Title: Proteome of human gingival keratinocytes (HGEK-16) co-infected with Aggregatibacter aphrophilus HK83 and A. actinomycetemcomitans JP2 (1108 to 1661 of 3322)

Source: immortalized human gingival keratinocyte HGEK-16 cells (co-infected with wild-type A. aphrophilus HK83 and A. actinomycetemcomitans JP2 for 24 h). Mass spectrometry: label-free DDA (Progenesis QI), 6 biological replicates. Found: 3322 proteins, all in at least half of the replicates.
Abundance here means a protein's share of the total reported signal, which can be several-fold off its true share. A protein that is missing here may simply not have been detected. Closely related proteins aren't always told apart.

- BDH2 [BDH2_HUMAN]; 99 ppm
- PGM1 [P36871]; 99 ppm
- KTN1 [Q86UP2]; 99 ppm
- PSMB7 [Q99436]; 98 ppm
- CD47 [Q08722]; 98 ppm
- DDX19A [Q9NUU7]; 98 ppm
- STAU1 [O95793]; 98 ppm
- ERO1A [Q96HE7]; 97 ppm
- TMCO1 [Q9UM00]; 97 ppm
- EHD2 [Q9NZN4]; 97 ppm
- LAMA3 [Q16787]; 97 ppm
- COASY [Q13057]; 97 ppm
- XRN2 [Q9H0D6]; 97 ppm
- CRIP2 [P52943]; 97 ppm
- SMC4 [Q9NTJ3]; 97 ppm
- SWAP70 [Q9UH65]; 96 ppm
- ADJ80_06875 [A0A0K1N369] from Aggregatibacter aphrophilus; 96 ppm
- VPS29 [Q9UBQ0]; 96 ppm
- SLK [Q9H2G2]; 96 ppm
- ITGAV [P06756]; 96 ppm
- DNAJC8 [O75937]; 96 ppm
- SLC16A3 [O15427]; 96 ppm
- RABGAP1 [Q9Y3P9]; 95 ppm
- MYBBP1A [Q9BQG0]; 95 ppm
- RANGAP1 [P46060]; 95 ppm
- UBE2M [P61081]; 95 ppm
- DHRS7 [Q9Y394]; 95 ppm
- IDH2 [P48735]; 95 ppm
- ATOX1 [O00244]; 94 ppm
- PDLIM4 [P50479]; 94 ppm
- SUMO1 [P63165]; 94 ppm
- SEC13 [P55735]; 94 ppm
- HINT2 [Q9BX68]; 94 ppm
- ARHGDIB [P52566]; 94 ppm
- ARL3 [P36405]; 94 ppm
- SRRT [Q9BXP5]; 94 ppm
- DAZAP1 [Q96EP5]; 94 ppm
- TOR1AIP1 [Q5JTV8]; 93 ppm
- TNKS1BP1 [Q9C0C2]; 93 ppm
- AP2B1 [P63010]; 93 ppm
- NDUFB4 [O95168]; 93 ppm
- EFNB1 [P98172]; 93 ppm
- TRMT112 [Q9UI30]; 93 ppm
- TMX1 [Q9H3N1]; 93 ppm
- SIGMAR1 [Q99720]; 93 ppm
- HDHD5 [Q9BXW7]; 93 ppm
- ADA [P00813]; 93 ppm
- FXR1 [P51114]; 92 ppm
- PITPNA [Q00169]; 92 ppm
- TUBB3 [Q13509]; 92 ppm
- PSAT1 [Q9Y617]; 92 ppm
- SNRNP70 [P08621]; 92 ppm
- DDX27 [Q96GQ7]; 92 ppm
- CERS2 [Q96G23]; 92 ppm
- ATP5ME [P56385]; 92 ppm
- NUCKS1 [Q9H1E3]; 92 ppm
- RNPEP [Q9H4A4]; 92 ppm
- SBDS [Q9Y3A5]; 92 ppm
- BCAM [P50895]; 91 ppm
- PITHD1 [Q9GZP4]; 91 ppm
- DEGS1 [O15121]; 91 ppm
- GPRC5A [Q8NFJ5]; 91 ppm
- EDF1 [O60869]; 91 ppm
- ACT75_10665 [G4A695] from Aggregatibacter actinomycetemcomitans; 91 ppm
- ADJ80_08530 [A0A0K1N404] from Aggregatibacter aphrophilus; 91 ppm
- TOMM40 [O96008]; 90 ppm
- RAD23A [P54725]; 90 ppm
- ECHS1 [P30084]; 90 ppm
- MCM7 [P33993]; 90 ppm
- FARSA [Q9Y285]; 90 ppm
- pal [X2JX57] from Aggregatibacter actinomycetemcomitans; 90 ppm
- ENOPH1 [Q9UHY7]; 90 ppm
- OPTN [Q96CV9]; 90 ppm
- GRHPR [Q9UBQ7]; 89 ppm
- EIF2A [Q9BY44]; 89 ppm
- IL18 [Q14116]; 89 ppm
- ENSA [O43768]; 88 ppm
- TXLNA [P40222]; 88 ppm
- KRT3 [P12035]; 88 ppm
- EEA1 [Q15075]; 88 ppm
- TMEM205 [Q6UW68]; 88 ppm
- TRIM25 [Q14258]; 88 ppm
- MESD [Q14696]; 88 ppm
- HEBP2 [Q9Y5Z4]; 88 ppm
- POLR2B [P30876]; 88 ppm
- EIF3H [O15372]; 87 ppm
- SYNJ2BP [P57105]; 87 ppm
- HSPA4L [O95757]; 87 ppm
- NOLC1 [Q14978]; 87 ppm
- SEPHS1 [P49903]; 86 ppm
- ACAD9 [Q9H845]; 86 ppm
- COPS3 [Q9UNS2]; 86 ppm
- POLE3 [Q9NRF9]; 86 ppm
- TAP1 [Q03518]; 86 ppm
- SRM [P19623]; 86 ppm
- SLC2A1 [P11166]; 85 ppm
- ACOT9 [Q9Y305]; 85 ppm
- IL1RN [P18510]; 85 ppm
- RPE [Q96AT9]; 85 ppm
- TMED9 [Q9BVK6]; 85 ppm
- RGS10 [O43665]; 85 ppm
- SF3B5 [Q9BWJ5]; 85 ppm
- SDHB/GTF3C1 [P21912]; 84 ppm
- GMFB [P60983]; 84 ppm
- PGAM5/REV1 [Q96HS1]; 84 ppm
- COPG1 [Q9Y678]; 84 ppm
- KLC3 [Q6P597]; 84 ppm
- CAMK2D [Q13557]; 84 ppm
- SDC4 [P31431]; 84 ppm
- CPNE3 [O75131]; 84 ppm
- MYH10 [P35580]; 84 ppm
- PNPO [Q9NVS9]; 83 ppm
- TBCB [Q99426]; 83 ppm
- RTN3 [O95197]; 83 ppm
- CD82 [P27701]; 83 ppm
- DUSP3 [P51452]; 83 ppm
- MCM6 [Q14566]; 83 ppm
- SCAMP3 [O14828]; 83 ppm
- NUDT21 [O43809]; 83 ppm
- ARFIP1 [P53367]; 83 ppm
- CAPZA2 [P47755]; 83 ppm
- HDAC2 [Q92769]; 82 ppm
- SOX15 [O60248]; 82 ppm
- PLXNA1/PLXNA3/PLXNA4 [Q9UIW2]; 82 ppm
- F11R [Q9Y624]; 82 ppm
- HNRNPH2 [P55795]; 82 ppm
- LSM1 [O15116]; 82 ppm
- GRB2 [P62993]; 82 ppm
- SNRNP200 [O75643]; 82 ppm
- QARS1 [P47897]; 82 ppm
- HSBP1 [O75506]; 81 ppm
- EBP [Q15125]; 81 ppm
- ATP6V1F [Q16864]; 81 ppm
- MRPL4 [Q9BYD3]; 81 ppm
- PPIC [P45877]; 81 ppm
- NOP2 [P46087]; 81 ppm
- SLC25A11 [Q02978]; 81 ppm
- ACT75_02545 [A0A142FYJ6] from Aggregatibacter actinomycetemcomitans; 81 ppm
- MAT2B [Q9NZL9]; 80 ppm
- EEF1E1 [O43324]; 80 ppm
- IFIT1 [P09914]; 80 ppm
- PPP1R13L [Q8WUF5]; 79 ppm
- TAPBP [O15533]; 79 ppm
- P4HA2 [O15460]; 79 ppm
- PPP1CA [P62136]; 79 ppm
- TXN2 [Q99757]; 79 ppm
- PSMA4 [P25789]; 79 ppm
- PHGDH [O43175]; 79 ppm
- PCYOX1 [Q9UHG3]; 79 ppm
- FKBP10 [Q96AY3]; 79 ppm
- MRTO4 [Q9UKD2]; 79 ppm
- ACADM [P11310]; 79 ppm
- DENR [O43583]; 78 ppm
- CUTA [O60888]; 78 ppm
- PML [P29590]; 78 ppm
- VPS28 [Q9UK41]; 78 ppm
- PRPS2 [P11908]; 78 ppm
- RDH11 [Q8TC12]; 78 ppm
- PMM2 [O15305]; 78 ppm
- DYNC1LI2 [O43237]; 78 ppm
- GCN1 [Q92616]; 77 ppm
- UBA6 [A0AVT1]; 77 ppm
- ARFGAP2 [Q8N6H7]; 77 ppm
- CREB1 [P16220]; 77 ppm
- CNIH4 [Q9P003]; 77 ppm
- SSRP1 [Q08945]; 77 ppm
- SRP68 [Q9UHB9]; 77 ppm
- ERLIN1 [O75477]; 77 ppm
- PTK7 [Q13308]; 76 ppm
- SELENOF [O60613]; 76 ppm
- PLOD1 [Q02809]; 76 ppm
- STAT2 [P52630]; 76 ppm
- RHOG [P84095]; 76 ppm
- IMPA1 [P29218]; 76 ppm
- IRF3 [Q14653]; 76 ppm
- GNS [P15586]; 76 ppm
- IDH3A [P50213]; 76 ppm
- SF3B6 [Q9Y3B4]; 75 ppm
- NSDHL [Q15738]; 75 ppm
- ATP6V1E1 [P36543]; 75 ppm
- CYB5A [P00167]; 75 ppm
- PFAS [O15067]; 75 ppm
- TSFM [P43897]; 75 ppm
- FBL [P22087]; 75 ppm
- TOMM70 [O94826]; 75 ppm
- RPL35A [P18077]; 75 ppm
- NPTN [Q9Y639]; 74 ppm
- ABCF1 [Q8NE71]; 74 ppm
- TPM2 [A7XZE4]; 74 ppm
- SCC1398_0205725 [Q9AJR5] from Aggregatibacter actinomycetemcomitans; 74 ppm
- RBM25 [P49756]; 74 ppm
- NDUFA2 [O43678]; 74 ppm
- SUCLG1 [P53597]; 74 ppm
- HMGN1 [P05114]; 74 ppm
- TYMP [P19971]; 73 ppm
- TJP1 [Q07157]; 73 ppm
- AKR7A2 [O43488]; 73 ppm
- GSR [P00390]; 73 ppm
- ITPA [Q9BY32]; 73 ppm
- M6PR [P20645]; 73 ppm
- LSM8 [O95777]; 73 ppm
- NAA50 [Q9GZZ1]; 73 ppm
- ATP6V0D1 [P61421]; 73 ppm
- ASS1 [P00966]; 73 ppm
- RPL31 [P62899]; 72 ppm
- LZIC [Q8WZA0]; 72 ppm
- SMAP [O00193]; 72 ppm
- IK [Q13123]; 72 ppm
- SEC61A1 [P61619]; 72 ppm
- PIN1 [Q13526]; 72 ppm
- PSMB9 [A0A0G2JJA7]; 72 ppm
- LSM2 [Q9Y333]; 72 ppm
- NENF [Q9UMX5]; 72 ppm
- PCK2 [Q16822]; 72 ppm
- CCDC47 [Q96A33]; 71 ppm
- CAV2 [P51636]; 71 ppm
- ADJ80_01790 [A0A0K1N0H2] from Aggregatibacter aphrophilus; 71 ppm
- SPCS3 [P61009]; 71 ppm
- TIMM44 [O43615]; 71 ppm
- FAM83H [Q6ZRV2]; 71 ppm
- TMX3 [Q96JJ7]; 71 ppm
- TCEA1 [P23193]; 71 ppm
- MRPL49 [Q13405]; 71 ppm
- CAT [P04040]; 71 ppm
- RPL36AL [Q969Q0]; 71 ppm
- WASHC2C/WASHC2A [Q9Y4E1]; 71 ppm
- IRF2BP2 [Q7Z5L9]; 71 ppm
- FAM162A [Q96A26]; 70 ppm
- MTREX [P42285]; 70 ppm
- DCTN1 [Q14203]; 70 ppm
- COX7A2L [COX7R_HUMAN]; 70 ppm
- ADAR [P55265]; 70 ppm
- CD99 [P14209]; 70 ppm
- PSMD14 [O00487]; 69 ppm
- NRDC [O43847]; 69 ppm
- GYG1 [P46976]; 69 ppm
- OGA [O60502]; 69 ppm
- POLR2H [P52434]; 69 ppm
- CYCS [P99999]; 69 ppm
- ETHE1 [O95571]; 69 ppm
- ABI1 [Q8IZP0]; 69 ppm
- FLII [Q13045]; 69 ppm
- MTHFD2 [P13995]; 69 ppm
- CTSZ [Q9UBR2]; 69 ppm
- MTA2 [O94776]; 68 ppm
- UBE2K [P61086]; 68 ppm
- GLS [O94925]; 68 ppm
- TACC3 [Q9Y6A5]; 68 ppm
- PAPSS1 [O43252]; 68 ppm
- NAGK [Q9UJ70]; 68 ppm
- GDI1 [P31150]; 68 ppm
- BST2 [Q10589]; 68 ppm
- GNAS [Q5JWF2]; 68 ppm
- PCYT1A [P49585]; 68 ppm
- TOR1AIP2 [Q8NFQ8]; 68 ppm
- SRP54 [P61011]; 67 ppm
- ZNF207 [O43670]; 67 ppm
- IRF6 [O14896]; 67 ppm
- MAP1LC3B/MAP1LC3B2 [Q9GZQ8]; 67 ppm
- EPS8L2 [Q9H6S3]; 67 ppm
- NIPSNAP1 [H7C2U6]; 67 ppm
- RAB6A [P20340]; 67 ppm
- NRAS [P01111]; 67 ppm
- CYFIP1 [Q7L576]; 67 ppm
- SH3BGRL [O75368]; 67 ppm
- ARPC5 [O15511]; 67 ppm
- DHCR24 [Q15392]; 67 ppm
- TBL1XR1 [Q9BZK7]; 67 ppm
- DDRGK1 [Q96HY6]; 67 ppm
- PDHA1 [P08559]; 67 ppm
- SDC1 [P18827]; 67 ppm
- PPP1R7 [Q15435]; 66 ppm
- SEC14L2 [O76054]; 66 ppm
- TJP2 [Q9UDY2]; 66 ppm
- SERPINB6 [A0A2R8YD12]; 66 ppm
- GFPT1/GFPT2 [Q06210]; 66 ppm
- GSK3B [P49841]; 66 ppm
- CRYZ [Q08257]; 66 ppm
- GNAI2 [P04899]; 66 ppm
- P4HA1 [P13674]; 66 ppm
- DDX18 [Q9NVP1]; 66 ppm
- USO1 [O60763]; 66 ppm
- BRK1 [Q8WUW1]; 66 ppm
- PFKL [P17858]; 66 ppm
- CISD1 [Q9NZ45]; 66 ppm
- SMC2 [O95347]; 65 ppm
- SNX1 [Q13596]; 65 ppm
- CHD4 [Q14839]; 65 ppm
- CTBP1 [Q13363]; 65 ppm
- PEX14 [O75381]; 65 ppm
- FBXO2 [Q9UK22]; 65 ppm
- TNC [P24821]; 65 ppm
- LSS [ERG7_HUMAN]; 65 ppm
- ACT75_01760 [A0A142FY51] from Aggregatibacter actinomycetemcomitans; 65 ppm
- RANBP2 [P49792]; 65 ppm
- STX18 [Q9P2W9]; 65 ppm
- GIGYF2 [Q6Y7W6]; 65 ppm
- SPCS2 [Q15005]; 65 ppm
- LYPLA2 [O95372]; 65 ppm
- PAFAH1B3 [Q15102]; 64 ppm
- NUDCD2 [Q8WVJ2]; 64 ppm
- SMU1 [Q2TAY7]; 64 ppm
- TOMM5 [Q8N4H5]; 64 ppm
- UAP1 [Q16222]; 64 ppm
- ZC3HAV1 [Q7Z2W4]; 64 ppm
- ABHD14B [Q96IU4]; 64 ppm
- POLR1C [O15160]; 64 ppm
- ATAD3A [Q9NVI7]; 64 ppm
- TRA2B [P62995]; 64 ppm
- PSMD8 [P48556]; 63 ppm
- MCTS2/MCTS1 [A0A3B3IRV3]; 63 ppm
- ACT75_04980 [A0A142FZU1] from Aggregatibacter actinomycetemcomitans; 63 ppm
- NUDT9 [Q9BW91]; 63 ppm
- CPSF6 [Q16630]; 63 ppm
- PGM2 [Q96G03]; 63 ppm
- ARF6 [P62330]; 63 ppm
- AP1M1 [Q9BXS5]; 63 ppm
- SNAP29 [O95721]; 63 ppm
- TRIP13 [Q15645]; 62 ppm
- SRP19 [P09132]; 62 ppm
- CBFB [Q13951]; 62 ppm
- SHTN1 [A0MZ66]; 62 ppm
- TIMM8A [O60220]; 62 ppm
- DLAT [P10515]; 62 ppm
- TUBG1 [P23258]; 62 ppm
- PDCD4/SETX [Q53EL6]; 62 ppm
- CTPS1 [P17812]; 62 ppm
- ASPH [Q12797]; 61 ppm
- UBE2H [P62256]; 61 ppm
- DST [Q03001]; 61 ppm
- RBM17 [Q96I25]; 61 ppm
- MRI1 [Q9BV20]; 61 ppm
- FAM160B1 [F16B1_HUMAN]; 61 ppm
- LRPAP1 [P30533]; 61 ppm
- CHTOP [Q9Y3Y2]; 61 ppm
- ERLIN2 [O94905]; 61 ppm
- KRT13 [P13646]; 61 ppm
- UBA2 [Q9UBT2]; 61 ppm
- ATG3/KRT24 [Q9NT62]; 60 ppm
- HOMER3 [Q9NSC5]; 60 ppm
- RPL37A [P61513]; 60 ppm
- H1-10 [Q92522]; 60 ppm
- TPP2 [P29144]; 60 ppm
- SEPTIN11 [Q9NVA2]; 60 ppm
- CARS1 [P49589]; 60 ppm
- ATP5IF1 [Q9UII2]; 60 ppm
- IARS2 [Q9NSE4]; 60 ppm
- ATAD1 [Q8NBU5]; 60 ppm
- C1orf123 [CA123_HUMAN]; 60 ppm
- SNRPD1 [P62314]; 60 ppm
- NDUFB10 [O96000]; 60 ppm
- ADPRHL2 [ARHL2_HUMAN]; 60 ppm
- DNAJC7 [Q99615]; 60 ppm
- RNF114 [Q9Y508]; 60 ppm
- NDUFAF2 [Q8N183]; 59 ppm
- RECQL [P46063]; 59 ppm
- LSM6 [P62312]; 59 ppm
- DR1 [Q01658]; 59 ppm
- NUP43 [Q8NFH3]; 59 ppm
- SRSF10 [O75494]; 59 ppm
- CLPTM1 [O96005]; 59 ppm
- QKI [Q96PU8]; 59 ppm
- HDGFL2 [Q7Z4V5]; 59 ppm
- SERPINE1 [P05121]; 59 ppm
- BACC1 [Q8IXM2]; 59 ppm
- AFG3L2 [Q9Y4W6]; 59 ppm
- FERMT1 [Q9BQL6]; 59 ppm
- ACT75_00215 [A0A142FXD5] from Aggregatibacter actinomycetemcomitans; 59 ppm
- TTN [Q8WZ42]; 59 ppm
- ZMPSTE24 [O75844]; 58 ppm
- PRPF4 [O43172]; 58 ppm
- IPO9 [Q96P70]; 58 ppm
- HP1BP3 [Q5SSJ5]; 58 ppm
- PYCR1 [P32322]; 58 ppm
- ACSS2 [Q9NR19]; 58 ppm
- fusA [G4A5N0] from Aggregatibacter actinomycetemcomitans; 58 ppm
- PCNP [Q8WW12]; 58 ppm
- TRAPPC3 [O43617]; 58 ppm
- MAP2K2 [P36507]; 58 ppm
- DGKA [P23743]; 58 ppm
- SNRPB/SNRPN [P14678]; 57 ppm
- UQCRQ [O14949]; 57 ppm
- NDUFS3 [O75489]; 57 ppm
- USP10 [Q14694]; 57 ppm
- ACADVL [P49748]; 57 ppm
- CA2 [P00918]; 57 ppm
- CKAP5 [Q14008]; 57 ppm
- TRIP10 [Q15642]; 57 ppm
- KLC1 [Q07866]; 57 ppm
- BID [P55957]; 57 ppm
- MOGS [Q13724]; 57 ppm
- FKBP11 [Q9NYL4]; 57 ppm
- RAB3D [O95716]; 57 ppm
- MRPS16 [Q9Y3D3]; 57 ppm
- LUC7L2 [Q9Y383]; 57 ppm
- PYM1 [Q9BRP8]; 57 ppm
- FKBP8 [Q14318]; 57 ppm
- CALML5 [Q9NZT1]; 57 ppm
- MKI67 [P46013]; 56 ppm
- RAB21 [Q9UL25]; 56 ppm
- SYAP1 [Q96A49]; 56 ppm
- RAB8A [P61006]; 56 ppm
- TLDC1 [TLDC1_HUMAN]; 56 ppm
- ACT75_04695 [A0A142FZN9] from Aggregatibacter actinomycetemcomitans; 56 ppm
- VRK1 [Q99986]; 56 ppm
- FTSJ3 [Q8IY81]; 56 ppm
- UBE2G1 [P62253]; 56 ppm
- NDUFS1 [P28331]; 56 ppm
- DSG3 [P32926]; 56 ppm
- TAP2 [X5CMH5]; 56 ppm
- hfq [A0A142G2N2] from Aggregatibacter actinomycetemcomitans; 56 ppm
- FIP1L1 [Q6UN15]; 56 ppm
- VDAC3 [Q9Y277]; 56 ppm
- NPC1 [O15118]; 56 ppm
- UMPS [P11172]; 56 ppm
- EIF2AK2 [P19525]; 56 ppm
- PI4K2A [Q9BTU6]; 55 ppm
- KNTC1 [P50748]; 55 ppm
- CISD2 [Q8N5K1]; 55 ppm
- TP63 [Q9H3D4]; 55 ppm
- STAT3 [P40763]; 55 ppm
- NNT [Q13423]; 55 ppm
- NUFIP2 [Q7Z417]; 55 ppm
- HMGA2 [P52926]; 55 ppm
- PPP1CB [P62140]; 55 ppm
- EPB41L2 [E9PHY5]; 55 ppm
- MANF [P55145]; 55 ppm
- PTGFRN [Q9P2B2]; 55 ppm
- NCBP1 [Q09161]; 55 ppm
- MLEC [Q14165]; 55 ppm
- DYNLL2 [Q96FJ2]; 55 ppm
- NIFK [Q9BYG3]; 54 ppm
- rplA [A0A0K1N0H5] from Aggregatibacter aphrophilus; 54 ppm
- CCAR1 [Q8IX12]; 54 ppm
- AK4 [P27144]; 54 ppm
- RFC2 [P35250]; 54 ppm
- NAA10 [P41227]; 54 ppm
- rplM [A0A0K1N4X4] from Aggregatibacter aphrophilus; 54 ppm
- LPP [Q93052]; 54 ppm
- DNM2 [P50570]; 54 ppm
- SEC24C [P53992]; 54 ppm
- PSMD5 [Q16401]; 54 ppm
- IPO4 [Q8TEX9]; 54 ppm
- GPX1 [P07203]; 54 ppm
- LAMB1 [P07942]; 54 ppm
- NHP2 [Q9NX24]; 53 ppm
- SRPRB [Q9Y5M8]; 53 ppm
- LAMTOR3 [Q9UHA4]; 53 ppm
- LIN7C [Q9NUP9]; 53 ppm
- UNC45A [Q9H3U1]; 53 ppm
- NUP85 [Q9BW27]; 53 ppm
- UBE2R2 [Q712K3]; 53 ppm
- UFD1 [Q92890]; 53 ppm
- PPIF [P30405]; 53 ppm
- POLR2C [P19387]; 53 ppm
- AP2M1 [Q96CW1]; 53 ppm
- TMED7 [Q9Y3B3]; 53 ppm
- SCC1398_0204385 [A0A1C7BSV8] from Aggregatibacter actinomycetemcomitans; 53 ppm
- SNRPF [P62306]; 53 ppm
- ACT75_01780 [A0A142FY55] from Aggregatibacter actinomycetemcomitans; 53 ppm
- POR [P16435]; 53 ppm
- SCARB1 [B7ZKQ9]; 53 ppm
- SCPEP1 [Q9HB40]; 53 ppm
- PPL [O60437]; 52 ppm
- NXN [Q6DKJ4]; 52 ppm
- NDUFV2 [P19404]; 52 ppm
- ALDH4A1 [P30038]; 52 ppm
- CDC5L [Q99459]; 52 ppm
- RMDN1 [Q96DB5]; 52 ppm
- NDRG3 [Q9UGV2]; 52 ppm
- NDUFA5 [Q16718]; 52 ppm
- PRPF40A [O75400]; 52 ppm
- SMARCA5 [O60264]; 52 ppm
- SEPTIN8 [Q92599]; 51 ppm
- COMMD3 [R4GMX3]; 51 ppm
- XPNPEP1 [Q9NQW7]; 51 ppm
- COPS2 [P61201]; 51 ppm
- NDUFS8 [O00217]; 51 ppm
- FXN [Q16595]; 51 ppm
- CSPG4 [Q6UVK1]; 51 ppm
- SHMT1 [P34896]; 51 ppm
- NUMA1 [Q14980]; 51 ppm
- ALG5 [Q9Y673]; 51 ppm
- rplJ [A0A0K1N0H6] from Aggregatibacter aphrophilus; 51 ppm
- THOC3 [Q96J01]; 51 ppm
- EMC1 [Q8N766]; 50 ppm
- UFL1 [O94874]; 50 ppm
- CSNK2A2 [P19784]; 50 ppm
- GBP1 [P32455]; 50 ppm
- NLN [Q9BYT8]; 50 ppm
- aceE [A0A087WTY1]; 50 ppm
- APEH [P13798]; 50 ppm
- SNCA [P37840]; 50 ppm
- ERGIC1 [Q969X5]; 50 ppm
- WDR77 [Q9BQA1]; 50 ppm
- ACT75_03340 [A0A142FYZ3] from Aggregatibacter actinomycetemcomitans; 50 ppm
- TM9SF3 [Q9HD45]; 50 ppm
- RPS29 [P62273]; 50 ppm
- NAPRT [Q6XQN6]; 50 ppm
- F3 [P13726]; 50 ppm
- GTPBP4 [NOG1_HUMAN]; 49 ppm
- RRM1 [P23921]; 49 ppm
- NDUFA8 [P51970]; 49 ppm
- NUP54 [Q7Z3B4]; 49 ppm
- PSAP [P07602]; 49 ppm
- SRSF5 [Q13243]; 49 ppm
- PPP1R2 [P41236]; 49 ppm
- DNAJB6 [O75190]; 49 ppm
- RAB32 [Q13637]; 49 ppm
- PACSIN3 [Q9UKS6]; 49 ppm
- MOB1A/MOB1B [Q9H8S9]; 49 ppm
- SUCLG2 [Q96I99]; 49 ppm
- LSM3 [P62310]; 49 ppm
- NIPSNAP2 [O75323]; 49 ppm
- TRIR [Q9BQ61]; 49 ppm
- ERAP1 [Q9NZ08]; 49 ppm
- ATP6V1H [Q9UI12]; 49 ppm
- C7orf50 [C9JQV0]; 49 ppm
- YKT6 [O15498]; 49 ppm
- PMPCB [O75439]; 49 ppm
- rplE [A0A0K1N2D4] from Aggregatibacter aphrophilus; 48 ppm
- PDXDC1 [Q6P996]; 48 ppm
- WDR5 [P61964]; 48 ppm
- CSTF3 [Q12996]; 48 ppm
- ADI1 [Q9BV57]; 48 ppm
- RPA1 [P27694]; 48 ppm
- JUNB [P17275]; 48 ppm
- UBAP2 [Q5T6F2]; 48 ppm
- ACT75_00540 [A0A142FXI8] from Aggregatibacter actinomycetemcomitans; 48 ppm
- NUP133 [Q8WUM0]; 48 ppm
- TM9SF4 [Q92544]; 48 ppm
- TMBIM1 [Q969X1]; 47 ppm
- CHMP5 [Q9NZZ3]; 47 ppm
- CSTF1 [Q05048]; 47 ppm
- HACD3 [Q9P035]; 47 ppm
- GOLGA2 [Q08379]; 47 ppm
- ARFGAP1 [Q8N6T3]; 47 ppm
- MYG1 [Q9HB07]; 47 ppm
- CRABP2 [P29373]; 47 ppm
- MYL6B [P14649]; 47 ppm
- LYST [Q99698]; 47 ppm
- NCSTN [Q92542]; 47 ppm
- CCDC124 [Q96CT7]; 47 ppm
- DERA [Q9Y315]; 47 ppm
- AK3 [Q9UIJ7]; 47 ppm
- SEPTIN10 [Q9P0V9]; 47 ppm
- CD109 [Q6YHK3]; 47 ppm
- NDUFS2 [O75306]; 47 ppm
- GNA13 [Q14344]; 46 ppm
- WDR61 [WDR61_HUMAN]; 46 ppm
- DNAJC3 [Q13217]; 46 ppm
- SCFD1 [Q8WVM8]; 46 ppm
- EBNA1BP2 [Q99848]; 46 ppm
- DTD1 [Q8TEA8]; 46 ppm